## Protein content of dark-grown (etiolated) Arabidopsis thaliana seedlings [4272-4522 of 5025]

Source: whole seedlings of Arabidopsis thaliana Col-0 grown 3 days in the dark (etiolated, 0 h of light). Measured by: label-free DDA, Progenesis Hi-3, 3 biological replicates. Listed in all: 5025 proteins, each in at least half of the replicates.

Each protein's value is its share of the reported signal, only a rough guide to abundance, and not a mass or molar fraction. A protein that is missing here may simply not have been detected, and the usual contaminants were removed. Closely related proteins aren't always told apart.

4272. COR15B, Protein COLD-REGULATED 15B, chloroplastic	5.6 ppm
4273. At3g08947, ARM repeat superfamily protein	5.6 ppm
4274. CCC1, Cation-chloride cotransporter 1	5.6 ppm
4275. At2g04690, Pyridoxamine 5'-phosphate oxidase family protein	5.6 ppm
4276. XEG113, Arabinosyltransferase XEG113	5.6 ppm
4277. At1g03760, Prefoldin chaperone subunit family protein	5.6 ppm
4278. AT1G79070.1	5.6 ppm
4279. CGLD27, Protein CONSERVED IN THE GREEN LINEAGE AND DIATOMS 27, chloroplastic	5.6 ppm
4280. TRS130, Trafficking protein particle complex II-specific subunit 130 homolog	5.6 ppm
4281. SR1IP1, BTB/POZ domain-containing protein SR1IP1	5.6 ppm
4282. RGTA1, Geranylgeranyl transferase type-2 subunit alpha 1	5.6 ppm
4283. MUR3, Xyloglucan galactosyltransferase MUR3	5.6 ppm
4284. CESA2/CESA6, Cellulose synthase A catalytic subunit 2 [UDP-forming]	5.6 ppm
4285. PDIL1-5, Protein disulfide isomerase-like 1-5	5.6 ppm
4286. ANNAT7, Annexin D7	5.6 ppm
4287. AT5G47950.1	5.6 ppm
4288. XI-K/XI-C/XI-F, Myosin-17	5.6 ppm
4289. PTAC6, PLASTID TRANSCRIPTIONALLY ACTIVE protein 6, chloroplastic	5.6 ppm
4290. At4g01130, GDSL esterase/lipase At4g01130	5.6 ppm
4291. OSCA1/OSCA1.6, Hyperosmolality-gated Ca2+ permeable channel 1.1	5.5 ppm
4292. At1g77122, At1g77122	5.5 ppm
4293. At1g35340, ATP-dependent protease La (LON) domain protein	5.5 ppm
4294. ABCB2, ABC transporter B family member 2	5.5 ppm
4295. At2g33845, Expressed protein	5.5 ppm
4296. UBP1B, Oligouridylate-binding protein 1B	5.5 ppm
4297. CYP71, Peptidyl-prolyl cis-trans isomerase CYP71	5.5 ppm
4298. rpoA, DNA-directed RNA polymerase subunit alpha	5.5 ppm
4299. At4g12980, Cytochrome b561 and DOMON domain-containing protein At4g12980	5.5 ppm
4300. CRY1, Cryptochrome-1	5.5 ppm
4301. PUR3, Phosphoribosylglycinamide formyltransferase, chloroplastic	5.5 ppm
4302. At5g60840, Uncharacterized protein	5.4 ppm
4303. At5g47330, Uncharacterized protein	5.4 ppm
4304. CBL1, Calcineurin B-like protein 1	5.4 ppm
4305. ADNT1/COAC1/COAC2, Mitochondrial adenine nucleotide transporter ADNT1	5.4 ppm
4306. SIA1, Sialyltransferase-like protein 1	5.4 ppm
4307. LHCB3, Chlorophyll a-b binding protein 3, chloroplastic	5.4 ppm
4308. At2g24330, Uncharacterized protein At2g24330	5.4 ppm
4309. DWA2, WD repeat-containing protein DWA2	5.4 ppm
4310. At3g18640, Zinc finger CCCH domain-containing protein 38	5.4 ppm
4311. UPF3, Regulator of nonsense transcripts UPF3	5.4 ppm
4312. ZEP, Zeaxanthin epoxidase, chloroplastic	5.4 ppm
4313. CKA2, Casein kinase II subunit alpha-2	5.4 ppm
4314. At3g18050, (thale cress) hypothetical protein	5.4 ppm
4315. At4g10000, Thioredoxin family protein	5.3 ppm
4316. BIG, Auxin transport protein BIG	5.3 ppm
4317. PSY1, Phytoene synthase 1, chloroplastic	5.3 ppm
4318. LARP6A, La-related protein 6A	5.3 ppm
4319. rpoC1, DNA-directed RNA polymerase subunit beta'	5.3 ppm
4320. CSU1, E3 ubiquitin-protein ligase CSU1	5.3 ppm
4321. HEMA1/HEMA3, Glutamyl-tRNA reductase 1, chloroplastic	5.3 ppm
4322. At4g20840, Berberine bridge enzyme-like 21	5.3 ppm
4323. At4g15630, CASP-like protein 1E1	5.3 ppm
4324. TON1B, Protein TONNEAU 1b	5.2 ppm
4325. IF3-1, Translation initiation factor IF3-1, mitochondrial	5.2 ppm
4326. AT5G55210.1	5.2 ppm
4327. SUC1, Sucrose transport protein SUC1	5.2 ppm
4328. ERF1-1, Eukaryotic peptide chain release factor subunit 1-1	5.2 ppm
4329. At3g26770, Alcohol dehydrogenase-like protein	5.2 ppm
4330. At1g53800, Muscle M-line assembly protein	5.2 ppm
4331. GET3C, ATPase GET3C	5.2 ppm
4332. ICR3, Interactor of constitutive active ROPs 3	5.2 ppm
4333. TPS30, Terpenoid synthase 30	5.1 ppm
4334. At4g37920, Uncharacterized protein At4g37920	5.1 ppm
4335. BETAA-AD, Beta-adaptin-like protein A	5.1 ppm
4336. CM2, Chorismate mutase 2	5.1 ppm
4337. PSAN, Photosystem I reaction center subunit N, chloroplastic	5.1 ppm
4338. BASS2, Sodium/pyruvate cotransporter BASS2, chloroplastic	5.1 ppm
4339. BSK8, Serine/threonine-protein kinase BSK8	5.1 ppm
4340. CRK29, Cysteine-rich receptor-like protein kinase 29	5.1 ppm
4341. At1g60690, Probable aldo-keto reductase 3	5.1 ppm
4342. THAL, Protein THALLO	5 ppm
4343. B''BETA/B''GAMMA, Serine/threonine protein phosphatase 2A regulatory subunit B''beta	5 ppm
4344. At1g71840, Transducin family protein / WD-40 repeat family protein	5 ppm
4345. At1g72690, At1g72690	5 ppm
4346. AT5G45480.1	5 ppm
4347. PURU1, Formyltetrahydrofolate deformylase 1, mitochondrial	5 ppm
4348. EMB2247, Valine--tRNA ligase, chloroplastic/mitochondrial 2	5 ppm
4349. At1g06650, 1-aminocyclopropane-1-carboxylate oxidase homolog 3	5 ppm
4350. TH1, Thiamine biosynthetic bifunctional enzyme TH1, chloroplastic	5 ppm
4351. rps11, Small ribosomal subunit protein uS11c	5 ppm
4352. IQD29, Protein IQ-DOMAIN 29	5 ppm
4353. HOZ, Non-canonical heme oxygenase HOZ, chloroplastic	4.9 ppm
4354. NIA1, Nitrate reductase [NADH] 1	4.9 ppm
4355. CAMTA5, Calmodulin-binding transcription activator 5	4.9 ppm
4356. CRRSP55, Cysteine-rich repeat secretory protein 55	4.9 ppm
4357. CML10, Calmodulin-like protein 10	4.9 ppm
4358. AT5G37360.1	4.9 ppm
4359. At1g28600, GDSL esterase/lipase At1g28600	4.9 ppm
4360. EMB1796, Pentatricopeptide repeat-containing protein At3g49240, mitochondrial	4.8 ppm
4361. RER2, Protein RETICULATA-RELATED 2, chloroplastic	4.8 ppm
4362. LACS8, Long chain acyl-CoA synthetase 8	4.8 ppm
4363. At5g18940, At5g18940	4.8 ppm
4364. ABCC4, ABC transporter C family member 4	4.8 ppm
4365. BSK3, Serine/threonine-protein kinase BSK3	4.8 ppm
4366. ACX1.2, Putative peroxisomal acyl-coenzyme A oxidase 1.2	4.8 ppm
4367. SFP1, Sugar transporter ERD6-like 17	4.8 ppm
4368. At5g21060, Homoserine dehydrogenase	4.8 ppm
4369. THO6, THO complex subunit 6	4.8 ppm
4370. VPS51, Vacuolar protein sorting-associated protein 51 homolog	4.7 ppm
4371. At5g35180, ENHANCED DISEASE RESISTANCE protein (DUF1336)	4.7 ppm
4372. ATJ10, Chaperone protein dnaJ 10	4.7 ppm
4373. RDM16, Protein RDM16	4.7 ppm
4374. At3g16200, DNA-directed RNA polymerase subunit beta	4.7 ppm
4375. SMP2/SMP1, Pre-mRNA-splicing factor SLU7-B	4.6 ppm
4376. CYP84A1, Cytochrome P450 84A1	4.6 ppm
4377. HIPL2, HIPL2 protein	4.6 ppm
4378. COG7, Conserved oligomeric Golgi complex subunit 7	4.6 ppm
4379. SEC5A, Exocyst complex component SEC5A	4.6 ppm
4380. At2g01630, Glucan endo-1,3-beta-glucosidase 3	4.6 ppm
4381. PIRL5, Plant intracellular Ras-group-related LRR protein 5	4.6 ppm
4382. NCER2, Neutral ceramidase 2	4.6 ppm
4383. At3g46220, E3 UFM1-protein ligase 1 homolog	4.6 ppm
4384. XYN3, Endo-1,4-beta-xylanase 3	4.6 ppm
4385. PTC52, Protochlorophyllide-dependent translocon component 52, chloroplastic	4.6 ppm
4386. At2g35450, Uncharacterized protein At2g35450	4.5 ppm
4387. At2g25800, (thale cress) hypothetical protein	4.5 ppm
4388. NFD5, Small ribosomal subunit protein mS77 (rPPR2)	4.5 ppm
4389. WEL3, Protein WEAK CHLOROPLAST MOVEMENT UNDER BLUE LIGHT-like 3	4.5 ppm
4390. XK1, D-ribulose kinase	4.5 ppm
4391. MO2, Monooxygenase 2	4.5 ppm
4392. At5g15870, glucan endo-1,3-beta-D-glucosidase	4.5 ppm
4393. At3g13800, At3g13800	4.5 ppm
4394. LYK3, LysM domain receptor-like kinase 3	4.5 ppm
4395. SYP51, Syntaxin-51	4.5 ppm
4396. TGH, G patch domain-containing protein TGH	4.5 ppm
4397. CID7, Polyadenylate-binding protein-interacting protein 7	4.5 ppm
4398. At5g19100, Eukaryotic aspartyl protease family protein	4.5 ppm
4399. At4g17650, (thale cress) hypothetical protein	4.5 ppm
4400. PME36, Probable pectinesterase/pectinesterase inhibitor 36	4.5 ppm
4401. DEGP9, Protease Do-like 9	4.4 ppm
4402. CPK10/CPK30, Calcium-dependent protein kinase 10	4.4 ppm
4403. INDH, Iron-sulfur protein required for NADH dehydrogenase, mitochondrial	4.4 ppm
4404. PEX5, Peroxisome biogenesis protein 5	4.4 ppm
4405. HCF164, Thioredoxin-like protein HCF164, chloroplastic	4.4 ppm
4406. JAL8, Jacalin-related lectin 8	4.4 ppm
4407. CRRSP38, Cysteine-rich repeat secretory protein 38	4.4 ppm
4408. At2g45330, 2'-phosphotransferase	4.4 ppm
4409. AT5G50530.1	4.4 ppm
4410. HHL1, Protein HHL1, chloroplastic	4.3 ppm
4411. At2g05310, Transmembrane protein	4.3 ppm
4412. SEC24B, Protein transport protein SEC24 B	4.3 ppm
4413. At4g37190, Protein misato homolog 1	4.3 ppm
4414. SDC, Serine decarboxylase	4.3 ppm
4415. MPK8/MPK15, Mitogen-activated protein kinase 8	4.3 ppm
4416. At4g32130, ER membrane protein complex subunit 7 homolog	4.3 ppm
4417. SEC23A, Protein transport protein SEC23 A	4.3 ppm
4418. PRS1, Ribose-phosphate pyrophosphokinase 1, chloroplastic	4.3 ppm
4419. At5g42470, BRISC and BRCA1-A complex member 2	4.3 ppm
4420. TOC120, Translocase of chloroplast 120, chloroplastic	4.3 ppm
4421. At1g16860, Uncharacterized membrane protein At1g16860	4.3 ppm
4422. AT5G64420.1	4.2 ppm
4423. At3g10130, Heme-binding-like protein At3g10130, chloroplastic	4.2 ppm
4424. At5g15880, At5g15880	4.2 ppm
4425. ISA3, Isoamylase 3, chloroplastic	4.2 ppm
4426. PP16-1, 16 kDa phloem protein 1	4.2 ppm
4427. At1g33780, Electron transporter, putative (DUF179)	4.2 ppm
4428. At4g24175, Uncharacterized protein	4.2 ppm
4429. AT1G78880.1	4.2 ppm
4430. TOP1A, DNA topoisomerase 1 alpha	4.2 ppm
4431. ABC1K3, Protein ACTIVITY OF BC1 COMPLEX KINASE 3, chloroplastic	4.2 ppm
4432. At1g72480, Uncharacterized protein At1g72480	4.2 ppm
4433. RANBPM, Ran-binding protein M homolog	4.2 ppm
4434. CPSF100, Cleavage and polyadenylation specificity factor subunit 2	4.2 ppm
4435. At5g03370, acylphosphatase	4.2 ppm
4436. WCRKC1, Thioredoxin-like 3-1, chloroplastic	4.2 ppm
4437. NFYB1, Nuclear transcription factor Y subunit B-1	4.2 ppm
4438. At1g34750, Probable protein phosphatase 2C 10	4.2 ppm
4439. At5g03700, PAN domain-containing protein At5g03700	4.2 ppm
4440. At4g27020, AT4g27020/F10M23_360	4.1 ppm
4441. RABA5D, Ras-related protein RABA5d	4.1 ppm
4442. At3g55430, glucan endo-1,3-beta-D-glucosidase	4.1 ppm
4443. NET4A, Protein NETWORKED 4A	4.1 ppm
4444. At1g71790, F-actin-capping protein subunit beta	4.1 ppm
4445. GC4/GC3, Golgin candidate 4	4.1 ppm
4446. ORP3A, Oxysterol-binding protein-related protein 3A	4.1 ppm
4447. TFCE, Tubulin-folding cofactor E	4.1 ppm
4448. PRMT3, Probable protein arginine N-methyltransferase 3	4.1 ppm
4449. At3g06610, DNA-binding enhancer protein-like protein	4.1 ppm
4450. TON2, Probable serine/threonine-protein phosphatase 2A regulatory subunit B'' subunit TON2	4.1 ppm
4451. INVB, Probable alkaline/neutral invertase B	4.1 ppm
4452. At1g23170, Uncharacterized protein	4 ppm
4453. LIG1, DNA ligase 1	4 ppm
4454. At4g08580, (thale cress) hypothetical protein	4 ppm
4455. RPL5A, Large ribosomal subunit protein uL18z	4 ppm
4456. At4g06599, Ubiquitin-like domain-containing CTD phosphatase	4 ppm
4457. At5g10020, Probable inactive receptor kinase At5g10020	4 ppm
4458. At1g62850, Class I peptide chain release factor	4 ppm
4459. SYCO, Cysteine--tRNA ligase, chloroplastic/mitochondrial	4 ppm
4460. At5g38640, Translation initiation factor eIF2B subunit delta	4 ppm
4461. LSF2, Phosphoglucan phosphatase LSF2, chloroplastic	4 ppm
4462. SNX2B, Sorting nexin 2B	4 ppm
4463. RPA2A, Replication protein A 32 kDa subunit A	4 ppm
4464. At1g17360, F28G4.18 protein	4 ppm
4465. PGRL1B, PGR5-like protein 1B, chloroplastic	3.9 ppm
4466. TH2, Bifunctional TH2 protein, mitochondrial	3.9 ppm
4467. KNAT4, Homeobox protein knotted-1-like 4	3.9 ppm
4468. At4g25730, Putative rRNA methyltransferase	3.9 ppm
4469. At1g15060, Alpha/beta hydrolase family protein	3.9 ppm
4470. At2g43945, Cysteine sulfinate desulfinase/cysteine desulfurase and related enzymes	3.9 ppm
4471. CTPA2, Carboxyl-terminal-processing peptidase 2, chloroplastic	3.9 ppm
4472. LKR/SDH, Alpha-aminoadipic semialdehyde synthase	3.9 ppm
4473. At5g56590, Glucan endo-1,3-beta-glucosidase 13	3.9 ppm
4474. At1g66130, NAD(P)-binding Rossmann-fold superfamily protein	3.9 ppm
4475. At3g28460, Methyltransferase	3.9 ppm
4476. SCPL9, Serine carboxypeptidase-like 9	3.9 ppm
4477. LIR1, Light-regulated protein 1, chloroplastic	3.8 ppm
4478. RH7, DEAD-box ATP-dependent RNA helicase 7	3.8 ppm
4479. At5g19540, Thermosome subunit gamma	3.8 ppm
4480. URT1, UTP:RNA uridylyltransferase 1	3.8 ppm
4481. TIC32, Short-chain dehydrogenase TIC 32, chloroplastic	3.8 ppm
4482. At3g60440, Phosphoglycerate mutase family protein	3.8 ppm
4483. CSN6B, COP9 signalosome complex subunit 6b	3.8 ppm
4484. At4g04320, Malonyl-CoA decarboxylase family protein	3.8 ppm
4485. XRN3, 5'-3' exoribonuclease 3	3.8 ppm
4486. At1g01540, Probable serine/threonine-protein kinase At1g01540	3.8 ppm
4487. CRWN3, Protein CROWDED NUCLEI 3	3.8 ppm
4488. HIPP26, Heavy metal-associated isoprenylated plant protein 26	3.8 ppm
4489. NEK5/NEK1, Serine/threonine-protein kinase Nek5	3.7 ppm
4490. LPCAT2, Lysophospholipid acyltransferase 2	3.7 ppm
4491. ILR1, IAA-amino acid hydrolase ILR1	3.7 ppm
4492. GSTU6, Glutathione S-transferase U6	3.7 ppm
4493. At3g51250, Senescence/dehydration-associated protein At3g51250	3.7 ppm
4494. IMP1B, Mitochondrial ATP-independent inner membrane protease subunit 2	3.7 ppm
4495. At5g58800, Probable NAD(P)H dehydrogenase (quinone) FQR1-like 3	3.7 ppm
4496. MAP70.2, Microtubule-associated protein 70-2	3.7 ppm
4497. IP5P3/IP5P1, Type IV inositol polyphosphate 5-phosphatase 3	3.7 ppm
4498. KTI12, Protein KTI12 homolog	3.7 ppm
4499. At5g38840, FHA domain-containing protein	3.6 ppm
4500. PXC3, Leucine-rich repeat receptor-like tyrosine-protein kinase PXC3	3.6 ppm
4501. NADKC, Calmodulin calcium-dependent NAD kinase	3.6 ppm
4502. At1g77670, At1g77670	3.6 ppm
4503. DXS, 1-deoxy-D-xylulose-5-phosphate synthase, chloroplastic	3.6 ppm
4504. ISE2, DExH-box ATP-dependent RNA helicase DExH15 chloroplastic	3.6 ppm
4505. KU80, ATP-dependent DNA helicase 2 subunit KU80	3.6 ppm
4506. WIT2, WPP domain-interacting tail-anchored protein 2	3.6 ppm
4507. At1g10850, Receptor-kinase isolog	3.6 ppm
4508. SPP, Stromal processing peptidase, chloroplastic	3.6 ppm
4509. At1g23180, ARM repeat superfamily protein	3.5 ppm
4510. FACE1, CAAX prenyl protease 1 homolog	3.5 ppm
4511. At1g72640, At1g72640	3.5 ppm
4512. AOC2, Allene oxide cyclase 2, chloroplastic	3.5 ppm
4513. HP30-2, Chloroplastic import inner membrane translocase subunit HP30-2	3.5 ppm
4514. At3g02320, tRNA (guanine(26)-N(2))-dimethyltransferase 2	3.5 ppm
4515. ACBP1, Acyl-CoA-binding domain-containing protein 1	3.5 ppm
4516. GET3D, ATPase GET3D, chloroplastic	3.5 ppm
4517. At3g49310, Uncharacterized protein At3g49310	3.5 ppm
4518. RABA1E, Ras-related protein RABA1e	3.5 ppm
4519. DCP5-L, Decapping 5-like protein	3.5 ppm
4520. IOS1, LRR receptor-like serine/threonine-protein kinase IOS1	3.5 ppm
4521. At4g13550, Uncharacterized protein At4g13550	3.5 ppm
4522. NFYB8/NFYB10, Nuclear transcription factor Y subunit B-8	3.5 ppm